# NADH dehydrogenase (Ubiquinone) 39 kDa subunit, isoform A (ND-39) in Drosophila melanogaster [Q9VPE2]

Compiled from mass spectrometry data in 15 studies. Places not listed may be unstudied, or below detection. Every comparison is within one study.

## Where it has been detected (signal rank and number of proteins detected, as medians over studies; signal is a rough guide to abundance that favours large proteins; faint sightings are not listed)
- flight muscle  no. 100 of 2200 (1 study)
- prepupa  no. 250 of 6900 (1 study)
- whole body  no. 280 of 4300 (2 studies, 150 to 410)
- head  no. 380 of 5100 (2 studies, 290 to 480)
- testis  no. 430 of 5700 (1 study)
- larva  no. 450 of 5100 (2 studies, 270 to 630)
- midgut  no. 380 of 1400 (3 studies, 320 to 400)
- S2R+ cells  no. 2700 of 4200 (1 study)

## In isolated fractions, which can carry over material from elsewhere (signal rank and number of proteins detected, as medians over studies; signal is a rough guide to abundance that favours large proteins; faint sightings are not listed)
- brain, mitochondria  no. 400 of 2000 (1 study)
- Kc167 cells, nucleus  no. 550 of 3600 (1 study)

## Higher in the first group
- Acetobacter recolonization vs germ-free [whole Drosophila melanogaster flies]: 1.8-fold (n=3)

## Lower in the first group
- POLγ exonuclease-deficient mtDNA mutator vs tamas wild-type control [fat body of third instar Drosophila melanogaster larvae]: 2.2-fold (n=4)
- POLγ exonuclease-deficient mtDNA mutator vs tamas wild-type control [whole third instar Drosophila melanogaster larvae]: 2.9-fold (n=4)
- germ-free vs conventionally reared [whole Drosophila melanogaster flies]: 1.8-fold (n=3)

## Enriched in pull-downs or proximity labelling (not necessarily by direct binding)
- Golgi Mgat2-TurboID vs cytosolic V5-TurboID labeling [NeutrAvidin pull-downs of biotinylated proteins from fat body of Drosophila melanogaster larvae 0 h after wing imaginal disc ablation]: 3.1-fold (n=3)
- ER BirA*G3-ER vs cytosolic V5-TurboID labeling [NeutrAvidin pull-downs of biotinylated proteins from fat body of Drosophila melanogaster larvae 0 h after wing imaginal disc ablation]: 5.4-fold (n=3)
- Shu-FLAG pull-down vs luciferase-FLAG pull-down [anti-FLAG pull-downs from Drosophila melanogaster OSCs expressing Shu-FLAG vs anti-FLAG pull-downs from Drosophila melanogaster OSCs expressing luciferase-FLAG]: quantified only in Shu-FLAG (n=3)